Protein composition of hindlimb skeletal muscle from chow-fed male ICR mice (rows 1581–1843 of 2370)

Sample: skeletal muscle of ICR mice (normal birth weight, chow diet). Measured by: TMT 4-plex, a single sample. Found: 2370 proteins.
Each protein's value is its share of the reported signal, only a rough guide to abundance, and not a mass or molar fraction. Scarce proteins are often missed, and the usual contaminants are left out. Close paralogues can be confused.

Metalloendopeptidase OMA1, mitochondrial (Oma1) [Q9D8H7]: 65 ppm; Mitochondrial import inner membrane translocase subunit TIM14 (Dnajc19) [Q9CQV7]: 65 ppm; Actin-binding protein WASF2 (Wasf2) [Q8BH43]: 65 ppm; Transcriptional regulator protein Pur-beta (Purb) [O35295]: 64 ppm; Eukaryotic peptide chain release factor subunit 1 (Etf1) [Q8BWY3]: 64 ppm; Dipeptidyl peptidase 2 (Dpp7) [Q9ET22]: 64 ppm; E3 SUMO-protein ligase RanBP2 (Ranbp2) [Q9ERU9]: 64 ppm; Armadillo repeat-containing protein 1 (Armc1) [Q9D7A8]: 64 ppm; DNA repair nuclease/redox regulator APEX1 (Apex1) [P28352]: 63 ppm; Matrin-3 (Matr3) [Q8K310]: 63 ppm; V-type proton ATPase subunit C 1 (Atp6v1c1) [Q9Z1G3]: 63 ppm; Apoptosis regulator BAX (Bax) [Q07813]: 63 ppm; Methylglutaconyl-CoA hydratase, mitochondrial (Auh) [Q9JLZ3]: 63 ppm; Stomatin-like protein 2, mitochondrial (Stoml2) [Q99JB2]: 63 ppm; Renalase (Rnls) [A7RDN6]: 63 ppm; C-Jun-amino-terminal kinase-interacting protein 4 (Spag9) [Q58A65]: 63 ppm; Serine/threonine-protein kinase 38-like (Stk38l) [Q7TSE6]: 63 ppm; Actin-related protein 2/3 complex subunit 1A (Arpc1a) [Q9R0Q6]: 63 ppm.
Serine/threonine-protein phosphatase 2A 56 kDa regulatory subunit gamma isoform (Ppp2r5c) [Q60996]: 63 ppm; NADH dehydrogenase [ubiquinone] 1 alpha subcomplex assembly factor 2 (Ndufaf2) [Q59J78]: 63 ppm; Xin actin-binding repeat-containing protein 2 (Xirp2) [Q4U4S6]: 62 ppm; Acetyl-CoA acetyltransferase, cytosolic (Acat2) [Q8CAY6]: 62 ppm; 1-phosphatidylinositol 4,5-bisphosphate phosphodiesterase delta-4 (Plcd4) [Q8K3R3]: 62 ppm; Apolipoprotein C-III (Apoc3) [P33622]: 62 ppm; Motile sperm domain-containing protein 1 (Mospd1) [Q8VEL0]: 62 ppm; Argininosuccinate lyase (Asl) [Q91YI0]: 62 ppm; NAD-dependent protein deacetylase sirtuin-2 (Sirt2) [Q8VDQ8]: 62 ppm; Ubiquitin-like protein NEDD8 (Nedd8) [P29595]: 62 ppm; Ras GTPase-activating protein-binding protein 2 (G3bp2) [P97379]: 62 ppm; Myelin basic protein (Mbp) [P04370]: 62 ppm; Dual E2 ubiquitin-conjugating enzyme/E3 ubiquitin-protein ligase BIRC6 (Birc6) [O88738]: 62 ppm; [Pyruvate dehydrogenase (acetyl-transferring)] kinase isozyme 1, mitochondrial (Pdk1) [Q8BFP9]: 62 ppm; Ubiquitin recognition factor in ER-associated degradation protein 1 (Ufd1) [P70362]: 62 ppm; Kinesin light chain 2 (Klc2) [O88448]: 62 ppm; Anamorsin (Ciapin1) [Q8WTY4]: 62 ppm; Guanosine-3',5'-bis(diphosphate) 3'-pyrophosphohydrolase MESH1 (Hddc3) [Q9D114]: 61 ppm.
NADH-ubiquinone oxidoreductase chain 5 (Mtnd5) [P03921]: 61 ppm; Nardilysin (Nrdc) [Q8BHG1]: 61 ppm; ADP-ribosylation factor-like protein 3 (Arl3) [Q9WUL7]: 61 ppm; Glutathione reductase, mitochondrial (Gsr) [P47791]: 61 ppm; Integrin alpha-1 (Itga1) [Q3V3R4]: 61 ppm; Caveolae-associated protein 3 (Cavin3) [Q91VJ2]: 61 ppm; S-phase kinase-associated protein 1 (Skp1) [Q9WTX5]: 60 ppm; DnaJ homolog subfamily B member 12 (Dnajb12) [Q9QYI4]: 60 ppm; Calponin-1 (Cnn1) [Q08091]: 60 ppm; Protein transport protein Sec31A (Sec31a) [Q3UPL0]: 60 ppm; Adrenodoxin, mitochondrial (Fdx1) [P46656]: 60 ppm; Coiled-coil domain-containing protein 90B, mitochondrial (Ccdc90b) [Q8C3X2]: 60 ppm; Porphobilinogen deaminase (Hmbs) [P22907]: 60 ppm; Importin subunit alpha-3 (Kpna4) [O35343]: 60 ppm; Signal peptidase complex catalytic subunit SEC11A (Sec11a) [Q9R0P6]: 60 ppm; Histidine ammonia-lyase (Hal) [P35492]: 59 ppm; ADP-ribose pyrophosphatase, mitochondrial (Nudt9/Trpm2) [Q8BVU5]: 59 ppm; D-aminoacyl-tRNA deacylase 2 (Dtd2) [Q8BHA3]: 59 ppm.
Thioredoxin-related transmembrane protein 4 (Tmx4) [Q8C0L0]: 59 ppm; Large ribosomal subunit protein bL21m (Mrpl21) [Q9D1N9]: 59 ppm; Malonyl-CoA decarboxylase, mitochondrial (Mlycd) [Q99J39]: 59 ppm; Ubiquitin-conjugating enzyme E2 R1 (Cdc34) [Q8CFI2]: 59 ppm; LIM and SH3 domain protein 1 (Lasp1) [Q61792]: 59 ppm; Plasma membrane calcium-transporting ATPase 4 (Atp2b4) [Q6Q477]: 59 ppm; Synaptic vesicle membrane protein VAT-1 homolog (Vat1) [Q62465]: 59 ppm; Phosphatidylcholine transfer protein (Pctp) [P53808]: 59 ppm; 2-iminobutanoate/2-iminopropanoate deaminase (Rida) [P52760]: 59 ppm; ELKS/Rab6-interacting/CAST family member 1 (Erc1) [Q99MI1]: 59 ppm; Argininosuccinate synthase (Ass1) [P16460]: 59 ppm; Iron-sulfur cluster co-chaperone protein HscB (Hscb) [Q8K3A0]: 58 ppm; Cytochrome c oxidase subunit 6A2, mitochondrial (Cox6a2) [P43023]: 58 ppm; Glutaminase kidney isoform, mitochondrial (Gls) [D3Z7P3]: 58 ppm; Betaine--homocysteine S-methyltransferase 1 (Bhmt) [O35490]: 58 ppm; Protein canopy homolog 2 (Cnpy2) [Q9QXT0]: 58 ppm; 14-3-3 protein theta (Ywhaq) [P68254]: 58 ppm; Protein CutA (Cuta) [Q9CQ89]: 58 ppm.
Collagen alpha-1(XV) chain (Col15a1) [O35206]: 58 ppm; Ras-related protein Rab-5A (Rab5a) [Q9CQD1]: 58 ppm; Large ribosomal subunit protein uL5 (Rpl11) [Q9CXW4]: 58 ppm; Protein archease (Zbtb8os) [Q505B7]: 58 ppm; Geranylgeranyl transferase type-2 subunit alpha (Rabggta) [Q9JHK4]: 58 ppm; Probable leucine--tRNA ligase, mitochondrial (Lars2) [Q8VDC0]: 58 ppm; Synaptogyrin-2 (Syngr2) [O55101]: 58 ppm; Coatomer subunit alpha (Copa) [Q8CIE6]: 58 ppm; Plasma kallikrein (Klkb1) [P26262]: 57 ppm; DDB1- and CUL4-associated factor 11 (Dcaf11) [Q91VU6]: 57 ppm; Optic atrophy 3 protein homolog (Opa3) [Q505D7]: 57 ppm; Ubiquitin conjugation factor E4 A (Ube4a) [E9Q735]: 57 ppm; Beta-1-syntrophin (Sntb1) [Q99L88]: 57 ppm; Polyadenylate-binding protein-interacting protein 1 (Paip1) [Q8VE62]: 57 ppm; Adenylate cyclase type 9 (Adcy9) [P51830]: 57 ppm; Sodium channel regulatory subunit beta-1 (Scn1b) [P97952]: 57 ppm; Ras-related protein Rab-24 (Rab24) [P35290]: 57 ppm; Ras-related protein R-Ras (Rras) [P10833]: 57 ppm.
Serine protease inhibitor A3N (Serpina3n) [Q91WP6]: 57 ppm; DnaJ homolog subfamily C member 8 (Dnajc8) [Q6NZB0]: 57 ppm; Ras-related protein Rab-1B (Rab1b) [Q9D1G1]: 57 ppm; E3 ubiquitin-protein ligase UBR3 (Ubr3) [Q5U430]: 57 ppm; Ras-related protein Rab-21 (Rab21) [P35282]: 56 ppm; Leucine--tRNA ligase, cytoplasmic (Lars1) [Q8BMJ2]: 56 ppm; Zinc finger CCCH domain-containing protein 15 (Zc3h15) [Q3TIV5]: 56 ppm; Coronin-1A (Coro1a) [O89053]: 56 ppm; Enoyl-CoA hydratase domain-containing protein 2, mitochondrial (Echdc2) [Q3TLP5]: 56 ppm; Protein Niban 2 (Niban2) [Q8R1F1]: 56 ppm; Protein phosphatase methylesterase 1 (Ppme1) [Q8BVQ5]: 56 ppm; PC4 and SFRS1-interacting protein (Psip1) [Q99JF8]: 56 ppm; Mitochondrial chaperone BCS1 (Bcs1l) [Q9CZP5]: 56 ppm; Small ribosomal subunit protein mS22 (Mrps22) [Q9CXW2]: 55 ppm; Protein LZIC (Lzic) [Q8K3C3]: 55 ppm; Cytoskeleton-associated protein 5 (Ckap5) [A2AGT5]: 55 ppm; Mitochondrial transcription rescue factor 1 (Mtres1) [Q9CQF4]: 55 ppm; Serine/arginine-rich splicing factor 2 (Srsf2) [Q62093]: 55 ppm.
Succinate dehydrogenase assembly factor 2, mitochondrial (Sdhaf2) [Q8C6I2]: 55 ppm; Adenylyl cyclase-associated protein 1 (Cap1) [P40124]: 55 ppm; Beta-2-glycoprotein 1 (Apoh) [Q01339]: 55 ppm; Large ribosomal subunit protein bL12m (Mrpl12) [Q9DB15]: 55 ppm; Polyribonucleotide nucleotidyltransferase 1, mitochondrial (Pnpt1) [Q8K1R3]: 55 ppm; Tetratricopeptide repeat protein 38 (Ttc38) [A3KMP2]: 55 ppm; Sphingomyelin phosphodiesterase 2 (Smpd2) [O70572]: 55 ppm; Methionine aminopeptidase 2 (Metap2) [O08663]: 55 ppm; Leucine-rich repeat-containing protein 47 (Lrrc47) [Q505F5]: 54 ppm; Methionine adenosyltransferase 2 subunit beta (Mat2b) [Q99LB6]: 54 ppm; 85/88 kDa calcium-independent phospholipase A2 (Pla2g6) [P97819]: 54 ppm; Ubiquitin carboxyl-terminal hydrolase 10 (Usp10) [P52479]: 54 ppm; Adenylate kinase 4, mitochondrial (Ak4) [Q9WUR9]: 54 ppm; Cell adhesion molecule 3 (Cadm3) [Q99N28]: 54 ppm; IST1 homolog (Ist1) [Q9CX00]: 54 ppm; Transmembrane emp24 domain-containing protein 9 (Tmed9) [Q99KF1]: 54 ppm; TLC domain-containing protein 4 (Tlcd4) [Q8CGF5]: 54 ppm; Mitogen-activated protein kinase 3 (Mapk3) [Q63844]: 54 ppm.
3-ketoacyl-CoA thiolase A, peroxisomal (Acaa1a/Acaa1b) [Q921H8]: 54 ppm; Chloride intracellular channel protein 5 (Clic5) [Q8BXK9]: 54 ppm; Ras-related protein Rab-3A (Rab3a) [P63011]: 54 ppm; Immunoglobulin kappa constant (Igkc) [P01837]: 54 ppm; MOB kinase activator 1A (Mob1a/Mob1b) [Q921Y0]: 54 ppm; Rho-associated protein kinase 2 (Rock2) [P70336]: 54 ppm; Small ribosomal subunit protein uS9m (Mrps9) [Q9D7N3]: 53 ppm; cGMP-dependent protein kinase 1 (Prkg1) [P0C605]: 53 ppm; 2',3'-cyclic-nucleotide 3'-phosphodiesterase (Cnp) [P16330]: 53 ppm; Carboxypeptidase N subunit 2 (Cpn2) [Q9DBB9]: 53 ppm; ATP-binding cassette sub-family D member 2 (Abcd2) [Q61285]: 53 ppm; Thioredoxin reductase-like selenoprotein T (Selenot) [P62342]: 53 ppm; Dehydrogenase/reductase SDR family member 4 (Dhrs4) [Q99LB2]: 53 ppm; Rab-interacting lysosomal protein (Rilp) [Q5ND29]: 53 ppm; Lysosomal acid glucosylceramidase (Gba1) [P17439]: 53 ppm; Protein jagunal homolog 1 (Jagn1) [Q5XKN4]: 53 ppm; Ubiquitin carboxyl-terminal hydrolase 7 (Usp7) [Q6A4J8]: 53 ppm; Eukaryotic translation initiation factor 3 subunit I (Eif3i) [Q9QZD9]: 53 ppm.
ADP-ribosylation factor 6 (Arf6) [P62331]: 53 ppm; Carnosine synthase 1 (Carns1) [Q6ZPS2]: 53 ppm; ADP-ribosylhydrolase ARH3 (Adprs) [Q8CG72]: 53 ppm; Splicing factor, proline- and glutamine-rich (Sfpq) [Q8VIJ6]: 53 ppm; THUMP domain-containing protein 1 (Thumpd1) [Q99J36]: 52 ppm; Complement C4-B (C4b) [P01029]: 52 ppm; Leucine-rich repeat-containing protein 38 (Lrrc38) [A2VDH3]: 52 ppm; Mitochondrial import inner membrane translocase subunit Tim13 (Timm13) [P62075]: 52 ppm; Transmembrane protein 245 (Tmem245) [B1AZA5]: 52 ppm; Galectin-3 (Lgals3) [P16110]: 52 ppm; N-alpha-acetyltransferase 25, NatB auxiliary subunit (Naa25) [Q8BWZ3]: 52 ppm; Galactose mutarotase (Galm) [Q8K157]: 52 ppm; Flavin reductase (NADPH) (Blvrb) [Q923D2]: 52 ppm; Alpha-actinin-1 (Actn1) [Q7TPR4]: 52 ppm; Translocation protein SEC62 (Sec62) [Q8BU14]: 52 ppm; Hydroxymethylglutaryl-CoA synthase, mitochondrial (Hmgcs2) [P54869]: 52 ppm; Far upstream element-binding protein 2 (Khsrp) [Q3U0V1]: 52 ppm; Ubiquitin-like modifier-activating enzyme 5 (Uba5) [Q8VE47]: 52 ppm.
Protein LYRIC (Mtdh) [Q80WJ7]: 52 ppm; DDB1- and CUL4-associated factor 6 (Dcaf6) [Q9DC22]: 52 ppm; Deoxynucleoside triphosphate triphosphohydrolase SAMHD1 (Samhd1) [Q60710]: 52 ppm; Serine/arginine-rich splicing factor 7 (Srsf7) [Q8BL97]: 52 ppm; Glycogen synthase kinase-3 beta (Gsk3b) [Q9WV60]: 52 ppm; Integrin alpha-V (Itgav) [P43406]: 52 ppm; Mitogen-activated protein kinase 9 (Mapk9) [Q9WTU6]: 52 ppm; Chloride channel protein 1 (Clcn1) [Q64347]: 51 ppm; Lipoma-preferred partner homolog (Lpp) [Q8BFW7]: 51 ppm; Translin (Tsn) [Q62348]: 51 ppm; COMM domain-containing protein 3 (Commd3) [Q63829]: 51 ppm; DCC-interacting protein 13-alpha (Appl1) [Q8K3H0]: 51 ppm; m7GpppX diphosphatase (Dcps) [Q9DAR7]: 51 ppm; Guanine nucleotide-binding protein subunit alpha-13 (Gna13) [P27601]: 51 ppm; Lysocardiolipin acyltransferase 1 (Lclat1) [Q3UN02]: 51 ppm; Choline-phosphate cytidylyltransferase A (Pcyt1a) [P49586]: 51 ppm; Transcription factor BTF3 (Btf3) [Q64152]: 51 ppm; NADH dehydrogenase [ubiquinone] 1 alpha subcomplex assembly factor 4 (Ndufaf4) [Q9D1H6]: 51 ppm.
THO complex subunit 4 (Alyref) [O08583]: 51 ppm; Epidermal growth factor receptor substrate 15-like 1 (Eps15l1) [Q60902]: 51 ppm; Glucose 1,6-bisphosphate synthase (Pgm2l1) [Q8CAA7]: 51 ppm; Large ribosomal subunit protein uL15 (Rpl27a) [P14115]: 51 ppm; E3 ubiquitin-protein ligase ARIH2 (Arih2) [Q9Z1K6]: 50 ppm; Sorting nexin-3 (Snx3) [O70492]: 50 ppm; Endoplasmic reticulum transmembrane helix translocase (Atp13a1) [Q9EPE9]: 50 ppm; Sorting nexin-6 (Snx6) [Q6P8X1]: 50 ppm; Corrinoid adenosyltransferase MMAB (Mmab) [Q9D273]: 50 ppm; Uncharacterized protein C6orf47 homolog (D17h6s53e) [Q9Z1R4]: 50 ppm; Protein transport protein Sec61 subunit beta (Sec61b) [Q9CQS8]: 50 ppm; Vesicle transport protein SEC20 (Bnip1) [Q6QD59]: 50 ppm; Vesicle-associated membrane protein 8 (Vamp8) [O70404]: 50 ppm; Septin-9 (Septin9) [Q80UG5]: 50 ppm; Prosaposin (Psap) [Q61207]: 50 ppm; Synaptosomal-associated protein 23 (Snap23) [O09044]: 50 ppm; Exportin-7 (Xpo7) [Q9EPK7]: 50 ppm; Enolase-phosphatase E1 (Enoph1) [Q8BGB7]: 49 ppm.
Large ribosomal subunit protein mL48 (Mrpl48) [Q8JZS9]: 49 ppm; Iron-sulfur cluster assembly enzyme ISCU (Iscu) [Q9D7P6]: 49 ppm; Transcription factor BTF3 homolog 4 (Btf3l4) [Q9CQH7]: 49 ppm; Hepatocyte growth factor-regulated tyrosine kinase substrate (Hgs) [Q99LI8]: 49 ppm; 2-oxoisovalerate dehydrogenase subunit beta, mitochondrial (Bckdhb) [Q6P3A8]: 49 ppm; Heterogeneous nuclear ribonucleoprotein F (Hnrnpf) [Q9Z2X1]: 49 ppm; Translation initiation factor eIF2 assembly protein (Cdc123) [Q8CII2]: 48 ppm; Coatomer subunit zeta-1 (Copz1) [P61924]: 48 ppm; Hsp70-binding protein 1 (Hspbp1) [Q99P31]: 48 ppm; Eukaryotic translation initiation factor 2 subunit 2 (Eif2s2) [Q99L45]: 48 ppm; Heterogeneous nuclear ribonucleoprotein U-like protein 2 (Hnrnpul2) [Q00PI9]: 48 ppm; Oxygen-dependent coproporphyrinogen-III oxidase, mitochondrial (Cpox) [P36552]: 48 ppm; Protein MEMO1 (Memo1) [Q91VH6]: 48 ppm; Transmembrane emp24 domain-containing protein 5 (Tmed5) [Q9CXE7]: 48 ppm; Steryl-sulfatase (Sts) [P50427]: 48 ppm; NEDD8 ultimate buster 1 (Nub1) [P54729]: 48 ppm; BAG family molecular chaperone regulator 2 (Bag2) [Q91YN9]: 48 ppm; Phosphopantothenate--cysteine ligase (Ppcs) [Q8VDG5]: 48 ppm.
Nucleoprotein TPR (Tpr) [F6ZDS4]: 48 ppm; NAD(P)H-hydrate epimerase (Naxe) [Q8K4Z3]: 48 ppm; Protein PALS2 (Pals2) [Q9JLB0]: 48 ppm; Coronin-7 (Coro7) [Q9D2V7]: 48 ppm; Cyclic GMP-AMP phosphodiesterase SMPDL3A (Smpdl3a) [P70158]: 48 ppm; Acetyl-coenzyme A synthetase, cytoplasmic (Acss2) [Q9QXG4]: 48 ppm; Cytochrome b5 type B (Cyb5b) [Q9CQX2]: 48 ppm; Transmembrane emp24 domain-containing protein 2 (Tmed2) [Q9R0Q3]: 48 ppm; Caprin-1 (Caprin1) [Q60865]: 47 ppm; Surfeit locus protein 4 (Surf4) [Q64310]: 47 ppm; Heat shock 70 kDa protein 12A (Hspa12a) [Q8K0U4]: 47 ppm; Mitogen-activated protein kinase 8 (Mapk8) [Q91Y86]: 47 ppm; Thiopurine S-methyltransferase (Tpmt) [O55060]: 47 ppm; Staphylococcal nuclease domain-containing protein 1 (Snd1) [Q78PY7]: 47 ppm; Gelsolin (Gsn) [P13020]: 47 ppm; Very-long-chain 3-oxoacyl-CoA reductase (Hsd17b12) [O70503]: 47 ppm; Chronophin (Pdxp) [P60487]: 47 ppm; Adapter Sh3bgrl (Sh3bgrl) [Q9JJU8]: 47 ppm.
Fumarylacetoacetase (Fah) [P35505]: 47 ppm; Adenosine 5'-monophosphoramidase HINT3 (Hint3) [Q9CPS6]: 47 ppm; NHL repeat-containing protein 2 (Nhlrc2) [Q8BZW8]: 47 ppm; Alpha-amylase 1 (Amy1/Amy2a5) [P00687]: 47 ppm; Guanine nucleotide-binding protein G(I)/G(S)/G(O) subunit gamma-12 (Gng12) [Q9DAS9]: 47 ppm; 55 kDa erythrocyte membrane protein (Mpp1) [P70290]: 46 ppm; Vacuolar protein sorting-associated protein 4A (Vps4a) [Q8VEJ9]: 46 ppm; U1 small nuclear ribonucleoprotein 70 kDa (Snrnp70) [Q62376]: 46 ppm; GDH/6PGL endoplasmic bifunctional protein (H6pd) [Q8CFX1]: 46 ppm; Smoothelin (Smtn) [Q921U8]: 46 ppm; Small nuclear ribonucleoprotein Sm D2 (Snrpd2) [P62317]: 46 ppm; Rho GTPase-activating protein 1 (Arhgap1) [Q5FWK3]: 46 ppm; Leucine-rich repeat-containing protein 59 (Lrrc59) [Q922Q8]: 46 ppm; Small ribosomal subunit protein mS39 (Ptcd3) [Q14C51]: 46 ppm; Dolichyl-diphosphooligosaccharide--protein glycosyltransferase subunit MAGT1 (Magt1) [Q9CQY5]: 46 ppm; Lysosome membrane protein 2 (Scarb2) [O35114]: 45 ppm; Guanine nucleotide-exchange factor SEC12 (Preb) [Q9WUQ2]: 45 ppm; AP-2 complex subunit beta (Ap2b1) [Q9DBG3]: 45 ppm.
Crk-like protein (Crkl) [P47941]: 45 ppm; TIP41-like protein (Tiprl) [Q8BH58]: 45 ppm; NudC domain-containing protein 3 (Nudcd3) [Q8R1N4]: 45 ppm; Neprilysin (Mme) [Q61391]: 45 ppm; Ubiquinol-cytochrome-c reductase complex assembly factor 3 (Uqcc3) [Q8K2T4]: 45 ppm; Uroporphyrinogen decarboxylase (Urod) [P70697]: 45 ppm; UDP-glucuronosyltransferase 1A1 (Ugt1a1/Ugt1a9/Ugt1a7/…) [Q63886]: 45 ppm; 5'-AMP-activated protein kinase subunit gamma-3 (Prkag3) [Q8BGM7]: 45 ppm; Phosphatidylinositol 5-phosphate 4-kinase type-2 beta (Pip4k2b/Pip4k2a) [Q80XI4]: 45 ppm; Heat shock 70 kDa protein 4L (Hspa4l) [P48722]: 45 ppm; Serine/threonine-protein phosphatase 2A 56 kDa regulatory subunit alpha isoform (Ppp2r5a) [Q6PD03]: 44 ppm.